Title: Eef1a2 Elongation factor 1-alpha 2, Rattus norvegicus

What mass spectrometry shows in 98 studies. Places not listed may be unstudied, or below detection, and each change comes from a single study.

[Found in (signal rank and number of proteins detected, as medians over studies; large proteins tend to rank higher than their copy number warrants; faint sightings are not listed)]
- INS-1 832/13 cells	no. 8 of 3200 (1 study)
- bone marrow mesenchymal stromal cells	no. 17 of 7300 (1 study)
- cerebellum molecular layer	no. 26 of 5100 (1 study)
- cultured neuronal cells	no. 40 of 6300 (1 study)
- cerebellar white matter	no. 44 of 4900 (1 study)
- left ventricle	no. 70 of 5400 (1 study)
- left atrium	no. 77 of 5600 (1 study)
- right atrium	no. 78 of 5700 (1 study)
- PC12 cells	no. 66 of 3600 (3 studies, 42 to 74)
- tibialis anterior muscle	no. 30 of 640 (1 study)
- right ventricle	no. 72 of 3200 (2 studies, 71 to 72)
- atrial cardiomyocytes	no. 92 of 4400 (1 study)
- INS-1 cells	no. 110 of 5000 (1 study)
- spinal dorsal horn	no. 66 of 1700 (1 study)
- spinal cord	no. 130 of 5500 (4 studies, 48 to 330)
- heart left ventricle	no. 120 of 3300 (5 studies, 90 to 220)
- heart ventricle	no. 98 of 2100 (1 study)
- plantaris muscle	no. 75 of 1100 (1 study)
- neocortex	no. 140 of 3300 (1 study)
- nucleus accumbens	no. 210 of 5900 (2 studies, 100 to 310)
- gastrocnemius muscle	no. 57 of 400 (1 study)
- heart	no. 170 of 2100 (14 studies, middle half 130 to 200)
- medial prefrontal cortex	no. 260 of 4500 (1 study)
- visual cortex	no. 170 of 1900 (1 study)
- muscle	no. 150 of 1400 (1 study)
- skeletal muscle	no. 200 of 2600 (2 studies, 150 to 260)
- hippocampus	no. 260 of 4000 (11 studies, middle half 82 to 390)
- brain	no. 260 of 3200 (9 studies, middle half 160 to 330)
- medial amygdala	no. 300 of 4500 (1 study)
- cerebral cortex	no. 290 of 3900 (1 study)
- frontal cortex	no. 480 of 5800 (2 studies, 42 to 920)
- cardiomyocytes	no. 400 of 3500 (4 studies, 110 to 440)
- neurointermediate lobe of pituitary	no. 590 of 7400 (2 studies, 520 to 660)
- cerebrospinal fluid	no. 240 of 990 (1 study)
- retina	no. 200 of 690 (1 study)
- cochlea	no. 420 of 2000 (1 study)
- lateral septum	no. 620 of 3800 (1 study)
- INS-1E cells	no. 830 of 6300 (2 studies, 14 to 1600)
- cortical neurons	no. 610 of 3300 (2 studies, 340 to 880)
- cardiac fibroblasts	no. 560 of 2800 (1 study)
- testis	no. 790 of 4400 (2 studies, 590 to 980)
- cardiomyocyte-neuron co-culture	no. 770 of 2500 (1 study)
- kidney	no. 850 of 2900 (3 studies, 290 to 1200)
- liver	no. 880 of 2700 (4 studies, 53 to 4100)
- trigeminal ganglion	no. 1200 of 4800 (1 study)
- lung	no. 1300 of 5100 (3 studies, 490 to 1500)
- ependymal cells	no. 680 of 1100 (1 study)
- heart primordium	no. 4600 of 7200 (1 study)
- primitive heart tube	no. 5000 of 7100 (1 study)

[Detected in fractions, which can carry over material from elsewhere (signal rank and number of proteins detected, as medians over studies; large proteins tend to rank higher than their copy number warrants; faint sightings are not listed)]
- INS-1E cells, cytoplasm	no. 8 of 6800 (1 study)
- INS-1E cells, membranes	no. 12 of 9300 (1 study)
- cultured neuronal cells, culture medium	no. 36 of 2900 (1 study)
- right ventricle, mitochondria	no. 85 of 2500 (1 study)
- brain, synaptic vesicles	no. 120 of 2300 (2 studies, 74 to 180)
- INS-1E cells, nucleus	no. 260 of 9300 (1 study)
- hippocampus, synaptosomes	no. 220 of 2100 (1 study)
- PC12 cells, culture medium	no. 190 of 1600 (2 studies, 130 to 260)
- heart, mitochondria	no. 140 of 790 (1 study)
- striatum, membranes	no. 410 of 2400 (1 study)
- prefrontal cortex, synaptosomes	no. 380 of 1800 (1 study)
- prefrontal cortex, cytosol	no. 330 of 1200 (2 studies)
- hippocampus, synaptoneurosomes	no. 740 of 3800 (1 study)
- frontal cortex, synaptosomes	no. 1200 of 6700 (1 study)

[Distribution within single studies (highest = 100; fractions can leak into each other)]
- liver 100, skeletal muscle 44, kidney 41, heart 17, down to brain 12
- skeletal muscle 100, testis 45, kidney 39, lung 15
- fractions of INS-1E cells: cytoplasm 100, whole 24, membranes 20, nucleus 4

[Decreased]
- angiotumoroid (tumor cells plus microvascular fragments) vs tumor cell spheroid, in angiotumoroids of primary rat breast tumor cells co-cultured with adipose-derived microvascular fragments in low-attachment culture vs spheroids of primary rat breast tumor cells grown in low-attachment culture: 1.6× (n=4)
- Tbx18 transduction vs GFP transduction, in neonatal rat ventricular myocytes in culture: 1.6× (n=5)

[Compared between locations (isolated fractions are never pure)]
- synaptic vesicle fraction vs synaptosome fraction, in Rattus norvegicus brain: 3.6× higher (n=3)
- cardiac fibroblasts vs cardiomyocytes, in Rattus norvegicus: 5.9× lower (n=3)
- defect callus with scaffold vs contralateral bone, diabetic rats, 21 days, in femoral bone tissue of rats: 1.8× higher (n=4)
- cytoplasm vs total lysate, in Rattus norvegicus INS-1E cells: 3× higher (n=3)
- nucleus vs total lysate, in Rattus norvegicus INS-1E cells: 6.4× lower (n=3)
- kidney vs lung, in Rattus norvegicus: 2.7× higher (n=8, technical repeats)
- liver vs brain, in Rattus norvegicus: 8× higher (n=8, technical repeats)
- lung vs kidney, in Rattus norvegicus: 2.7× lower (n=4)
- skeletal muscle vs liver, both fresh frozen, in Rattus norvegicus: quantified only in muscle frozen (n=4)
- right atrium vs right ventricle, in heart tissue of rats: 1.6× lower (n=3)
- skeletal muscle vs heart, in Rattus norvegicus: 2.9× higher (n=8, technical repeats)